**Distal versus proximal colonic mucus proteins in pig (TMT)**

Mucus was scraped from the proximal colon, just past the cecum, and from the start of the descending colon of slaughter pigs. The two were compared by TMT proteomics. Both segments carry a MUC2-based mucus layer over the colonic epithelium.

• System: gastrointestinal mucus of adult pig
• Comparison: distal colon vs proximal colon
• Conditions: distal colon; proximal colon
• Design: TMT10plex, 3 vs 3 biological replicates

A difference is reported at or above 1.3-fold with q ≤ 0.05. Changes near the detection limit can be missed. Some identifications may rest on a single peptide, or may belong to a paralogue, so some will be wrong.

Of 4087 proteins tested, 3 were higher and 6 lower in “distal colon” than in “proximal colon”.

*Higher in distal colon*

| gene name | protein name | fold change |
| --- | --- | --- |
| B3GNT7 | Hexosyltransferase | 2.6-fold |
| GCG | Pro-glucagon | 1.7-fold |
| CHGA | Chromogranin-A | 1.7-fold |

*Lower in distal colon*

| gene name | protein name | fold change |
| --- | --- | --- |
| C11orf58 | Chromosome 11 open reading frame 58 | 2.2-fold |
| CTSD | Cathepsin D | 1.8-fold |
| LOC100153139 | HLA class II histocompatibility antigen, DRB1-4 beta chain isoform X2 | 1.7-fold |
| TMIGD1 | Transmembrane and immunoglobulin domain containing 1 | 1.7-fold |
| TPM2 | Uncharacterized protein | 1.7-fold |
| CAMSAP3 | Calmodulin regulated spectrin associated protein family member 3 | 1.6-fold |

Pro-glucagon and chromogranin-A are higher in distal colon, consistent with more hormone-secreting enteroendocrine L cells toward the distal gut. Overall the two colonic segments differ very little.